Plasma proteome of 12-month-old male B10.D2(R101) mice

Plasma was drawn from middle-aged male wild-type B10.D2(R101) mice, the controls for a TCRα-transgenic line. It was digested without depletion of abundant proteins and measured by label-free LC-MS/MS.

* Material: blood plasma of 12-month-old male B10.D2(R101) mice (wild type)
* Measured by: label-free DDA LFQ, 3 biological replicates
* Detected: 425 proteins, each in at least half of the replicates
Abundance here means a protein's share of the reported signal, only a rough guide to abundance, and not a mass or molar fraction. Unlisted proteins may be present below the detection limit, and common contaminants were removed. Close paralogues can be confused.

| rank | gene | description | amount (ppm) |
| --- | --- | --- | --- |
| 1 | Alb | Albumin | 260000 |
| 2 | Tf | Serotransferrin | 86000 |
| 3 | Apoa1 | Apolipoprotein A-I | 69000 |
| 4 | Pzp | Pregnancy zone protein | 63000 |
| 5 | Serpina3k | Serine (or cysteine) peptidase inhibitor, clade A, member 3K | 36000 |
| 6 | Serpina1c | Serine (or cysteine) peptidase inhibitor, clade A, member 1C | 33000 |
| 7 | C3 | Complement C3 | 32000 |
| 8 | Hpx | Hemopexin | 32000 |
| 9 | Mug1 | Murinoglobulin-1 | 27000 |
| 10 | Hp | Haptoglobin | 17000 |
| 11 | Igkc | If kappa light chain | 15000 |
| 12 | Fgg | Fibrinogen gamma chain | 14000 |
| 13 | Hbbt1 | Hemoglobin subunit beta-1 | 13000 |
| 14 | Ces1c | Carboxylesterase 1C | 11000 |
| 15 | Fgb | Fibrinogen beta chain | 11000 |
| 16 | Ighg2a | Ig gamma-2A chain C region secreted form | 11000 |
| 17 | Fga | Fibrinogen alpha chain | 11000 |
| 18 | Ttr | Transthyretin | 11000 |
| 19 | Ighm | Immunoglobulin heavy constant mu | 10000 |
| 20 | Hba | Hemoglobin subunit alpha | 9500 |
| 21 | Apoa4 | Apolipoprotein A-IV | 9100 |
| 22 | Fn1 | Fibronectin | 9100 |
| 23 | Kng1 | Kininogen-1 | 8600 |
| 24 | Serpina1d | Alpha-1-antitrypsin 1-4 | 8500 |
| 25 | Igh-VJ558 | Igh protein | 8300 |
| 26 | Ahsg | Alpha-2-HS-glycoprotein | 7900 |
| 27 | Ighg2b | Immunoglobulin heavy constant gamma 2B | 7300 |
| 28 | Cp | Ceruloplasmin | 7000 |
| 29 | Serpina1e | Alpha-1-antitrypsin 1-5 | 6800 |
| 30 | Gc | Vitamin D-binding protein | 6600 |
| 31 | Plg | Plasminogen | 5800 |
| 32 | Cfh | Complement factor H | 5100 |
| 33 | Serpinc1 | Antithrombin-III | 4700 |
| 34 | Apoa2 | Apolipoprotein A-II | 4700 |
| 35 | Apoe | Apolipoprotein E | 4500 |
| 36 | Serpina1b | Serpina1a protein | 4200 |
| 37 | Itih4 | Inter alpha-trypsin inhibitor, heavy chain 4 | 3700 |
| 38 | C4b | Complement C4-B | 3600 |
| 39 | Apob | Apolipoprotein B-100 | 3600 |
| 40 | Clu | Clusterin | 3400 |
| 41 | C5 | Complement C5 | 3200 |
| 42 | F2 | Prothrombin | 3200 |
| 43 | Gsn | Gelsolin | 3100 |
| 44 | Apoh | Beta-2-glycoprotein 1 | 2800 |
| 45 | Cfb | Complement factor B | 2700 |
| 46 | H2-Q10 | H-2 class I histocompatibility antigen, Q10 alpha chain | 2700 |
| 47 | Serpinf2 | Alpha-2-antiplasmin | 2600 |
| 48 | Inhca | Inhibitor of carbonic anhydrase | 2300 |
| 49 | Serping1 | Plasma protease C1 inhibitor | 2200 |
| 50 | Orm1 | Alpha-1-acid glycoprotein 1 | 2000 |
| 51 | Hrg | Histidine-rich glycoprotein | 2000 |
| 52 | Mup14 | Major urinary protein 12 | 1900 |
| 53 | Igkv6-13 | Immunoglobulin kappa variable 6-13 | 1800 |
| 54 | Afm | Afamin | 1800 |
| 55 | Apoc1 | Apolipoprotein C-I | 1700 |
| 56 | Itih2 | Inter-alpha-trypsin inhibitor heavy chain H2 | 1700 |
| 57 | Fetub | Fetuin-B | 1400 |
| 58 | Cfi | Complement factor I | 1400 |
| 59 | Lrg1 | Leucine-rich HEV glycoprotein | 1400 |
| 60 | Itih1 | Inter-alpha-trypsin inhibitor heavy chain H1 | 1400 |
| 61 | Pon1 | Serum paraoxonase/arylesterase 1 | 1300 |
| 62 | Itih3 | Inter-alpha-trypsin inhibitor heavy chain H3 | 1200 |
| 63 | Ighg3 | Ig gamma-3 chain C region | 1200 |
| 64 | Egfr | Epidermal growth factor receptor | 1200 |
| 65 | Serpina3n | Serine (or cysteine) peptidase inhibitor, clade A, member 3N | 1200 |
| 66 | Vtn | Vitronectin | 1200 |
| 67 | Klkb1 | Plasma kallikrein | 1000 |
| 68 | P06330 | Ig heavy chain V region AC38 205.12 | 1000 |
| 69 | Gpld1 | Phosphatidylinositol-glycan-specific phospholipase D | 980 |
| 70 | Serpina6 | Corticosteroid-binding globulin | 880 |
| 71 | Jchain | Immunoglobulin J chain | 880 |
| 72 | Cpn2 | Carboxypeptidase N subunit 2 | 880 |
| 73 | C9 | Complement component C9 | 880 |
| 74 | C8b | Complement component C8 beta chain | 860 |
| 75 | Apoc3 | Apolipoprotein C-III | 860 |
| 76 | C7 | Complement component C7 | 780 |
| 77 | Cd5l | CD5 antigen-like | 730 |
| 78 | C8a | Complement component C8 alpha chain | 680 |
| 79 | Azgp1 | Zinc-alpha-2-glycoprotein | 680 |
| 80 | Qsox1 | Sulfhydryl oxidase 1 | 650 |
| 81 | Serpina10 | Protein Z-dependent protease inhibitor | 650 |
| 82 | C6 | Complement component C6 | 560 |
| 83 | Lifr | Leukemia inhibitory factor receptor | 560 |
| 84 | Gpx3 | Glutathione peroxidase 3 | 560 |
| 85 | LOC207685 | Ig lambda-1 chain C region | 540 |
| 86 | Serpind1 | Heparin cofactor 2 | 530 |
| 87 | Igkv9-124 | Immunoglobulin kappa chain variable 9-124 | 530 |
| 88 | F12 | Coagulation factor XII | 510 |
| 89 | Il1rap | Interleukin-1 receptor accessory protein | 500 |
| 90 | Ambp | Protein AMBP | 500 |
| 91 | P01647 | Ig kappa chain V-V region HP 124E1 | 490 |
| 92 | C4bpa | C4b-binding protein | 460 |
| 93 | Saa4 | Serum amyloid A-4 protein | 460 |
| 94 | B2m | Beta-2-microglobulin | 460 |
| 95 | C4a | Complement C4-A | 450 |
| 96 | Rbp4 | Retinol-binding protein 4 | 450 |
| 97 | Cpn1 | Carboxypeptidase N catalytic chain | 450 |
| 98 | Actb | Actin, cytoplasmic 1 | 440 |
| 99 | Igkv6-15 | Immunoglobulin kappa variable 6-15 | 440 |
| 100 | Igkv1-135 | Immunoglobulin kappa variable 1-135 | 430 |
| 101 | Lum | Lumican | 420 |
| 102 | Cfhr4 | Complement factor H-related 4 | 420 |
| 103 | F10 | Coagulation factor X | 420 |
| 104 | Mbl1 | Mannose-binding protein A | 400 |
| 105 | Serpina3m | Serine protease inhibitor A3M | 400 |
| 106 | P01654 | Ig kappa chain V-III region PC 2880/PC 1229 | 400 |
| 107 | Thbs1 | Thrombospondin-1 | 370 |
| 108 | Cfd | Complement factor D | 350 |
| 109 | C8g | Complement component C8 gamma chain | 350 |
| 110 | C1s1 | Complement C1s-1 subcomponent | 330 |
| 111 | Cfp | Properdin | 330 |
| 112 | Obp1a | Odorant-binding protein 1a | 320 |
| 113 | Mbl2 | Mannose-binding protein C | 310 |
| 114 | Cfhr2 | BC026782 protein | 310 |
| 115 | Igk | Igk protein | 310 |
| 116 | Cpb2 | Carboxypeptidase B2 | 300 |
| 117 | Pf4 | Platelet factor 4 | 280 |
| 118 | Igfals | Insulin-like growth factor-binding protein complex acid labile subunit | 280 |
| 119 | C1ra/C1rb | Complement C1r-A subcomponent | 270 |
| 120 | MHC integral membrane protein | Integral membrane protein | 270 |
| 121 | Igkv5-39 | Immunoglobulin kappa variable 5-39 | 260 |
| 122 | Q7TS98 | Anti-colorectal carcinoma light chain | 250 |
| 123 | Pglyrp2 | N-acetylmuramoyl-L-alanine amidase | 240 |
| 124 | Mup8 | Major urinary protein 5 | 240 |
| 125 | Q5XFY8 | Ig-like domain-containing protein | 240 |
| 126 | Igkv12-41 | Immunoglobulin kappa chain variable 12-41 | 230 |
| 127 | Ppbp | Chemokine subfamily B Cys-X-Cys | 230 |
| 128 | Kng2 | Kininogen 2 | 220 |
| 129 | F13b | Coagulation factor XIII B chain | 210 |
| 130 | Masp2 | Mannan-binding lectin serine protease 2 | 200 |
| 131 | Agt | Angiotensinogen | 200 |
| 132 | Ecm1 | Extracellular matrix protein 1 | 200 |
| 133 | Apon | Apolipoprotein N | 190 |
| 134 | F5 | Coagulation factor V | 190 |
| 135 | Apom | Apolipoprotein M | 180 |
| 136 | Apod | Apolipoprotein D | 180 |
| 137 | IgG1 | Ig kappa chain V-II region 26-10 | 180 |
| 138 | Selenop | Selenoprotein P | 180 |
| 139 | Lcat | Phosphatidylcholine-sterol acyltransferase | 180 |
| 140 | Iglc2 | Ig lambda-2 chain C region | 170 |
| 141 | Pltp | Phospholipid transfer protein | 170 |
| 142 | Serpinf1 | Pigment epithelium-derived factor | 160 |
| 143 | Mgam | Sucrase-isomaltase, intestinal | 150 |
| 144 | Adipoq | Adiponectin | 150 |
| 145 | Igkv4-57 | Immunoglobulin kappa variable 4-57 | 140 |
| 146 | Ca2 | Carbonic anhydrase 2 | 140 |
| 147 | Apoc2 | Apolipoprotein C-II | 140 |
| 148 | AI182371 | AI182371 protein | 140 |
| 149 | A2IXM7 | Anti-CD30 moab Ki-4 scFv | 140 |
| 150 | Fcgbp | Mucin-2 | 140 |
| 151 | P01725 | Ig lambda-1 chain V region S178 | 140 |
| 152 | Igkv9-120 | Immunoglobulin kappa chain variable 9-120 | 140 |
| 153 | Ighv14-2 | Immunoglobulin heavy variable 14-2 | 130 |
| 154 | A0A0D5ZY64 | IgE L chain kappa | 120 |
| 155 | Orm2 | Alpha-1-acid glycoprotein 2 | 120 |
| 156 | Ighv1-81 | Immunoglobulin heavy variable 1-81 | 120 |
| 157 | Igh | Igh protein | 120 |
| 158 | Hgfac | Hepatocyte growth factor activator serine protease | 120 |
| 159 | Ighv1-78 | Immunoglobulin heavy variable 1-78 | 120 |
| 160 | Igkv4-53 | Immunoglobulin kappa variable 4-53 | 120 |
| 161 | C1qa | Complement C1q subcomponent subunit A | 110 |
| 162 | Fbln1 | Fibulin-1 | 110 |
| 163 | F13a1 | Coagulation factor XIII A chain | 100 |
| 164 | P03977 | Ig kappa chain V-III region 50S10.1 | 100 |
| 165 | IGHE | Immunoglobulin heavy constant epsilon | 100 |
| 166 | Igkv4-58 | Ig kappa chain V-IV region S107B | 97 |
| 167 | Masp1 | Mannan-binding lectin serine protease 1 | 96 |
| 168 | Tcn2 | Transcobalamin-2 | 94 |
| 169 | Serpina7 | Thyroxine-binding globulin | 92 |
| 170 | Ighv1-18 | Immunoglobulin heavy variable V1-18 | 92 |
| 171 | Saa1 | Serum amyloid A-1 protein | 91 |
| 172 | C1qb | Complement C1q subcomponent subunit B | 91 |
| 173 | Igkv12-44 | Immunoglobulin kappa variable 12-44 | 86 |
| 174 | Crp | C-reactive protein | 86 |
| 175 | C1qc | Complement C1q subcomponent subunit C | 80 |
| 176 | Igkv8-28 | Immunoglobulin kappa variable 8-28 | 77 |
| 177 | CP1-10VL | CP1-10 light chain variable region | 75 |
| 178 | Igkv8-27 | Immunoglobulin kappa chain variable 8-27 | 75 |
| 179 | Psmb8 | Proteasome subunit beta type-8 | 75 |
| 180 | Igkv4-59 | Ig kappa chain V-VI region NQ5-78.2.6 | 74 |
| 181 | Ighv1-22 | Immunoglobulin heavy variable 1-22 | 72 |
| 182 | Ighv7-1 | Ig heavy chain V region M511 | 72 |
| 183 | Efemp1 | EGF-containing fibulin-like extracellular matrix protein 1 | 70 |
| 184 | scFv 6H8 | ScFv 6H8 protein | 70 |
| 185 | Gp1ba | Platelet glycoprotein Ib alpha chain | 68 |
| 186 | Ces1b | Carboxylic ester hydrolase | 68 |
| 187 | Scgb2b2 | Secretoglobin family 2B member 2 | 66 |
| 188 | Mb | Myoglobin | 63 |
| 189 | Proc | Vitamin K-dependent protein C | 62 |
| 190 | Igkv4-70 | Anti-MOG Z12 variable light chain | 61 |
| 191 | IGHVDJ | Ig heavy chain V region 102 | 56 |
| 192 | Ighv3-6 | Ig heavy chain V region 3-6 | 56 |
| 193 | Pkm | Pyruvate kinase PKM | 56 |
| 194 | Ighv5-12 | Immunoglobulin heavy variable 5-12 | 54 |
| 195 | Igkv5-48 | Immunoglobulin kappa variable 5-48 | 54 |
| 196 | Ighv1-15 | Immunoglobulin heavy variable 1-15 | 54 |
| 197 | Apcs | Serum amyloid P-component | 53 |
| 198 | Ighv4-1 | Immunoglobulin heavy variable 4-1 | 53 |
| 199 | Ighv8-8 | Immunoglobulin heavy variable 8-8 | 52 |
| 200 | Ighv10-3 | Immunoglobulin heavy variable V10-3 | 51 |
| 201 | Fcn1 | Ficolin-1 | 50 |
| 202 | Pla2g7 | Platelet-activating factor acetylhydrolase | 49 |
| 203 | Igkv2-137 | Ig kappa chain V-II region 7S34.1 | 49 |
| 204 | Habp2 | Factor VII-activating protease | 49 |
| 205 | Scgb1b20 | ABPA20 | 48 |
| 206 | Igkv8-19 | Immunoglobulin kappa variable 8-19 | 48 |
| 207 | Amy1 | Alpha-amylase 1 | 47 |
| 208 | Csf1r | Macrophage colony-stimulating factor 1 receptor | 47 |
| 209 | Cpq | Carboxypeptidase Q | 46 |
| 210 | Ighv9-3 | Immunoglobulin heavy variable V9-3 | 46 |
| 211 | Vcam1 | Vascular cell adhesion protein 1 | 46 |
| 212 | Igkv6-17 | Immunoglobulin kappa variable 6-17 | 45 |
| 213 | Igkv4-63 | Immunoglobulin kappa variable 4-63 | 43 |
| 214 | P01665 | Ig kappa chain V-III region PC 7043 | 42 |
| 215 | Ctsb | Cathepsin B | 42 |
| 216 | C2 | Complement C2 | 41 |
| 217 | Scgb1b2 | ABPA2 | 41 |
| 218 | Scgb2b20 | Secretoglobin family 2B member 20 | 39 |
| 219 | Tgfbi | Transforming growth factor-beta-induced protein ig-h3 | 39 |
| 220 | Igkv17-127 | Immunoglobulin kappa variable 17-127 | 37 |
| 221 | Igkv4-86 | Ig kappa chain V-VI region SAPC 10 | 37 |
| 222 | Ighv1-62-2 | Immunoglobulin heavy variable 1-62-2 | 37 |
| 223 | Psap | Prosaposin | 35 |
| 224 | Ighv1-39 | Immunoglobulin heavy variable 1-39 | 33 |
| 225 | Ighv1-53 | Ig heavy chain V region VH558 B4 | 33 |
| 226 | Ighv1-11 | Immunoglobulin heavy variable V1-11 | 33 |
| 227 | P84750 | Ig kappa chain V region Mem5 | 33 |
| 228 | Proz | Vitamin K-dependent protein Z | 32 |
| 229 | Apoc4 | Apolipoprotein C-IV | 32 |
| 230 | Mst1 | Hepatocyte growth factor-like protein | 32 |
| 231 | H2-Q4 | Histocompatibility 2, Q region locus 4 | 32 |
| 232 | Gm5938 | Predicted gene 5938 | 32 |
| 233 | X5J4H8 | IgG1 heavy chain VDJ region | 31 |
| 234 | Aldoa | Fructose-bisphosphate aldolase A | 30 |
| 235 | Igkv7-33 | Ig kappa chain V-I region S107A | 30 |
| 236 | Ighg/Ighg2a | Ig gamma-2A chain C region, A allele | 29 |
| 237 | Btd | Biotinidase | 29 |
| 238 | Tfrc | Transferrin receptor protein 1 | 29 |
| 239 | Lbp | Lipopolysaccharide-binding protein | 29 |
| 240 | Igh |  | 28 |
| 241 | Ighv5-16 | Immunoglobulin heavy variable 5-16 | 27 |
| 242 | Mup20 | Major urinary protein 20 | 27 |
| 243 | Igkv8-24 | Immunoglobulin kappa chain variable 8-24 | 27 |
| 244 | Spp2 | Secreted phosphoprotein 24 | 27 |
| 245 | Sod3 | Extracellular superoxide dismutase [Cu-Zn] | 26 |
| 246 | Igh-V7183 | B9-scFv | 26 |
| 247 | Ighv1-20 | Immunoglobulin heavy variable V1-20 | 25 |
| 248 | Gapdh | Glyceraldehyde-3-phosphate dehydrogenase | 25 |
| 249 | Prdx2 | Peroxiredoxin-2 | 24 |
| 250 | F7 | Coagulation factor VII | 24 |
| 251 | Cfhr1 | Complement factor H-related 1 | 24 |
| 252 | Gm20730 | Ig kappa chain V-II region 2S1.3 | 24 |
| 253 | Mup3 | Major urinary protein 3 | 23 |
| 254 | Albfm1 | Albumin superfamily member 1 | 22 |
| 255 | Ighv1-42 | Immunoglobulin heavy variable V1-42 | 22 |
| 256 | Pros1 | Vitamin K-dependent protein S | 22 |
| 257 | Ighv9-1 | Immunoglobulin heavy variable 9-1 | 22 |
| 258 | Igkv6-32 | Immunoglobulin kappa variable 6-32 | 22 |
| 259 | Pi16 | Peptidase inhibitor 16 | 21 |
| 260 | X5J4Q3 | IgM heavy chain VDJ region | 21 |
| 261 | Clec4f | C-type lectin domain family 4 member F | 21 |
| 262 | Bche | Cholinesterase | 21 |
| 263 | Obp1b | Odorant-binding protein 1b | 21 |
| 264 | Gsto1 | Glutathione S-transferase omega-1 | 20 |
| 265 | Ighv2-5 | Immunoglobulin heavy variable 2-5 | 20 |
| 266 | Ighv6-6 | Immunoglobulin heavy variable 6-6 | 20 |
| 267 | P01671 | Ig kappa chain V-III region PC 7175 | 19 |
| 268 | Tmsb4x | Thymosin beta-4 | 19 |
| 269 | F9 | Coagulation factor IX | 19 |
| 270 | Postn | Periostin | 19 |
| 271 | Ighv8-12 | Immunoglobulin heavy variable V8-12 | 18 |
| 272 | Ifnar2 | Interferon alpha/beta receptor 2 | 18 |
| 273 | Clec3b | Tetranectin | 18 |
| 274 | Iglv3 | Immunoglobulin lambda variable 3 | 16 |
| 275 | Ighv2-2 | IgA heavy chain VDJ region | 16 |
| 276 | Psma7 | Proteasome subunit alpha type-7 | 15 |
| 277 | Ces2e | Pyrethroid hydrolase Ces2e | 15 |
| 278 | Grn | Granulins | 15 |
| 279 | A0A0M3SU23 | B2 18-5 monoclonal anti-human butyrylcholinesterase (BChE) heavy chain variable region | 15 |
| 280 | Ighv1-76 | Immunoglobulin heavy variable 1-76 | 15 |
| 281 | P01636 | Ig kappa chain V-V region MOPC 149 | 15 |
| 282 | Igkv4-55 | Immunoglobulin kappa variable 4-55 | 14 |
| 283 | Ckm | Creatine kinase M-type | 14 |
| 284 | Ighv1-47 | Immunoglobulin heavy variable 1-47 | 14 |
| 285 | Ccl8 | C-C motif chemokine 8 | 14 |
| 286 | Q920E9 | Pterin-mimicking anti-idiotope kappa chain variable region | 14 |
| 287 | Cst6 | Cystatin E/M | 14 |
| 288 | Ighv1-43 | Immunoglobulin heavy variable V1-43 | 14 |
| 289 | Apof | Apolipoprotein F | 13 |
| 290 | Thbs4 | Thrombospondin-4 | 13 |
| 291 | Ltf | Lactotransferrin | 13 |
| 292 | Lcp1 | Plastin-2 | 13 |
| 293 | Flt4 | Vascular endothelial growth factor receptor 3 | 12 |
| 294 | Actg1 | Gamma actin-like protein | 12 |
| 295 | Lyz2 | Lysozyme C-2 | 12 |
| 296 | Ace | Angiotensin-converting enzyme | 12 |
| 297 | Ighv1-12 | Immunoglobulin heavy variable V1-12 | 12 |
| 298 | Serpina1a | Alpha-1-antitrypsin 1-1 | 12 |
| 299 | Sparcl1 | SPARC-like protein 1 | 12 |
| 300 | LOC100046793 | LOC100046793 protein | 12 |
| 301 | Hspa8 | Heat shock cognate 71 kDa protein | 11 |
| 302 | Psma5 | Proteasome subunit alpha type-5 | 11 |
| 303 | Ca1 | Carbonic anhydrase 1 | 11 |
| 304 | Q53VQ0 | VH region | 11 |
| 305 | Saa2 | Serum amyloid A protein | 11 |
| 306 | Mup4 | Major urinary protein 4 | 11 |
| 307 | Cd44 | CD44 antigen | 10 |
| 308 | Sod1 | Superoxide dismutase [Cu-Zn] | 10 |
| 309 | Gp5 | Platelet glycoprotein V | 10 |
| 310 | Ctss | Cathepsin S | 10 |
| 311 | Sell | L-selectin | 9.9 |
| 312 | Hspa5 | Endoplasmic reticulum chaperone BiP | 9.8 |
| 313 | Ldha | L-lactate dehydrogenase A chain | 9.7 |
| 314 | env | MLV-related proviral Env polyprotein | 9.5 |
| 315 | Pigr | Polymeric immunoglobulin receptor | 9.4 |
| 316 | Psma1 | Proteasome subunit alpha type-1 | 9.1 |
| 317 | Igfbp4 | Insulin-like growth factor-binding protein 4 | 9.1 |
| 318 | Retnlg | Resistin-like gamma | 8.9 |
| 319 | Q921A6 | Anti-CEA 79 single chain Fv | 8.9 |
| 320 | P01648 | Ig kappa chain V-V region HP 91A3 | 8.9 |
| 321 | U5LP42 | Anti-H5N1 hemagglutinin monoclonal anitbody H5M9 heavy chain | 8.7 |
| 322 | LC | MAb 31C6 light chain | 8.6 |
| 323 | Lipc | Hepatic triacylglycerol lipase | 8.4 |
| 324 | Bpifa2 | BPI fold-containing family A member 2 | 8.2 |
| 325 | H2-D1 | H-2 class I histocompatibility antigen, D-B alpha chain | 8.2 |
| 326 | Colec11 | Collectin-11 | 8.2 |
| 327 | Q5R3X8 | CH2-domain | 8.1 |
| 328 | Igkv6-14 | Immunoglobulin kappa variable 6-14 | 8.1 |
| 329 | Vwf | von Willebrand factor | 7.7 |
| 330 | Tkt | Transketolase | 7.5 |
| 331 | Ncam1 | Neural cell adhesion molecule 1 | 7.5 |
| 332 | Tpi1 | Triosephosphate isomerase | 7.4 |
| 333 | Man1a1 | Mannosyl-oligosaccharide 1,2-alpha-mannosidase IA | 7 |
| 334 | Psmb1 | Proteasome subunit beta type-1 | 6.8 |
| 335 | Tnc | Tenascin | 6.8 |
| 336 | Spp1 | Osteopontin | 6.6 |
| 337 | Serpina3c | Serine protease inhibitor A3C | 6.5 |
| 338 | Amy2a5 | Pancreatic alpha-amylase 2a5 | 6.5 |
| 339 | Afp | Alpha-fetoprotein | 6.4 |
| 340 | Pcyox1 | Prenylcysteine oxidase 1 | 6.3 |
| 341 | Psmb2 | Proteasome subunit beta type-2 | 6.3 |
| 342 | Cst3 | Cystatin-C | 6.3 |
| 343 | Igkv9-123 | Immunoglobulin kappa variable 9-123 | 6.1 |
| 344 | Psma2 | Proteasome subunit alpha type-2 | 6 |
| 345 | Col1a1 | Collagen alpha-1(I) chain | 5.9 |
| 346 | Ppia | Peptidyl-prolyl cis-trans isomerase A | 5.9 |
| 347 | Rnase4 | Ribonuclease 4 | 5.8 |
| 348 | Man2b1 | Lysosomal alpha-mannosidase | 5.7 |
| 349 | Igfbp3 | Insulin-like growth factor-binding protein 3 | 5.5 |
| 350 | Timp3 | Metalloproteinase inhibitor 3 | 5.5 |
| 351 | Igkv5-37 | Immunoglobulin kappa variable 5-37 | 5.5 |
| 352 | H2-K | MHC class I heavy chain H2-K | 5.5 |
| 353 | Prg4 | Proteoglycan 4 | 5.2 |
| 354 | Iglc3 | Ig lambda-3 chain C region | 5 |
| 355 | Ighv1-58 | Immunoglobulin heavy variable 1-58 | 5 |
| 356 | Q811U6 | Anti-human Fc gamma receptor III 3G8 kappa light chain variable region | 4.9 |
| 357 | Psma6 | Proteasome subunit alpha type-6 | 4.9 |
| 358 | Dpep2 | Dipeptidase 2 | 4.9 |
| 359 | Ighv7-4 | Immunoglobulin heavy variable 7-4 | 4.8 |
| 360 | Adgrf5 | Adhesion G protein-coupled receptor F5 | 4.8 |
| 361 | P01634 | Ig kappa chain V-V region MOPC 21 | 4.8 |
| 362 | Cdh1 | Cadherin-1 | 4.7 |
| 363 | Mmp2 | 72 kDa type IV collagenase | 4.6 |
| 364 | Ctsd | Cathepsin D | 4.5 |
| 365 | Ctbs | Di-N-acetylchitobiase | 4.5 |
| 366 | S100a9 | Protein S100-A9 | 4.5 |
| 367 | Rasal2 | RAS protein activator like 2 | 4.4 |
| 368 | Cycs | Cytochrome c, somatic | 4.4 |
| 369 | Ighv13-2 | Immunoglobulin heavy variable 13-2 | 4.2 |
| 370 | Psma3 | Proteasome subunit alpha type-3 | 4.1 |
| 371 | Igf1 | Insulin-like growth factor 1 | 4.1 |
| 372 | Ighv14-4 | Immunoglobulin heavy variable 14-4 | 4 |
| 373 | Scgb1a1 | Uteroglobin | 3.9 |
| 374 | Vcl | Vinculin | 3.9 |
| 375 | Ighv9-4 | Immunoglobulin heavy variable 9-4 | 3.6 |
| 376 | Ywhaz | 14-3-3 protein zeta/delta | 3.6 |
| 377 | Nme2/Nme1 | Nucleoside diphosphate kinase B | 3.6 |
| 378 | Tuba1b | Tubulin alpha-1B chain | 3.6 |
| 379 | Blvrb | Flavin reductase (NADPH) | 3.5 |
| 380 | Xdh | Xanthine dehydrogenase/oxidase | 3.4 |
| 381 | Psma4 | Proteasome subunit alpha type-4 | 3.4 |
| 382 | Igfbp5 | Insulin-like growth factor-binding protein 5 | 3.4 |
| 383 | Lrp1 | Prolow-density lipoprotein receptor-related protein 1 | 3.4 |
| 384 | Aldh3a1 | Aldehyde dehydrogenase, dimeric NADP-preferring | 3.4 |
| 385 | Cela2a | Chymotrypsin-like elastase family member 2A | 3.3 |
| 386 | F11 | Coagulation factor XI | 3.3 |
| 387 | Vars1 | Valine--tRNA ligase | 3.1 |
| 388 | Ggh | Gamma-glutamyl hydrolase | 3.1 |
| 389 | Fgl1 | Fibrinogen-like protein 1 | 3.1 |
| 390 | Aplp1 | Amyloid beta precursor like protein 1 | 3 |
| 391 | Ppic | Peptidyl-prolyl cis-trans isomerase C | 3 |
| 392 | Hydin | Hydrocephalus-inducing protein | 3 |
| 393 | Aldob | Fructose-bisphosphate aldolase B | 2.9 |
| 394 | Serpine2 | Glia-derived nexin | 2.8 |
| 395 | Enpp2 | Autotaxin | 2.8 |
| 396 | Prdx6 | Peroxiredoxin-6 | 2.5 |
| 397 | Napsa | Napsin-A | 2.5 |
| 398 | Ighv1-9 | Immunoglobulin heavy variable V1-9 | 2.5 |
| 399 | Hsp90ab1 | Heat shock protein HSP 90-beta | 2.4 |
| 400 | Igkv12-89 | Immunoglobulin kappa chain variable 12-89 | 2.4 |
| 401 | Igkv12-38 | Immunoglobulin kappa chain variable 12-38 | 2.4 |
| 402 | A2NMA2 | Anti-carcinoma embryonic antigen heavy chain variable region | 2.3 |
| 403 | Col3a1 | Collagen alpha-1(III) chain | 2.3 |
| 404 | X5J563 | IgA heavy chain VDJ region | 2.3 |
| 405 | Taldo1 | Transaldolase | 2.2 |
| 406 | Prdx1 | Peroxiredoxin-1 | 2.1 |
| 407 | Gpx1 | Glutathione peroxidase 1 | 2.1 |
| 408 | Cela1 | Chymotrypsin-like elastase family member 1 | 2 |
| 409 | Olfm1 | Noelin | 1.9 |
| 410 | Tnxb | Tenascin-X | 1.9 |
| 411 | Antxr2 | Anthrax toxin receptor 2 | 1.7 |
| 412 | Pgd | 6-phosphogluconate dehydrogenase, decarboxylating | 1.7 |
| 413 | Pla1a | Phospholipase A1 member A | 1.7 |
| 414 | Ak1 | Adenylate kinase isoenzyme 1 | 1.6 |
| 415 | Igkv1-110 | Immunoglobulin kappa variable 1-110 | 1.5 |
| 416 | Cdh5 | Cadherin-5 | 1.5 |
| 417 | Glycam1 | Glycosylation-dependent cell adhesion molecule 1 | 1.5 |
| 418 | Adgre5 | Adhesion G protein-coupled receptor E5 | 1.4 |
| 419 | Ctsz | Cathepsin Z | 1.4 |
| 420 | Pgam2 | Phosphoglycerate mutase 2 | 1.4 |
| 421 | D17H6S56E-5 | DNA segment, Chr 17, human D6S56E 5 | 1.2 |
| 422 | Ighv1-23 | Immunoglobulin heavy variable V1-23 | 1.1 |
| 423 | Fasn | Fatty acid synthase | 1 |
| 424 | A2m | Alpha-2-macroglobulin-P | 0.57 |
| 425 | Acly | ATP-citrate synthase | 0.46 |

Albumin, serotransferrin, apolipoprotein A-I and pregnancy zone protein dominate, with serpins, hemopexin and murinoglobulin-1 next. Haptoglobin and immunoglobulins also rank relatively high. Hemoglobin subunits point to some red cell carry-over. Values are each protein's share of the total measured protein signal, not absolute amounts.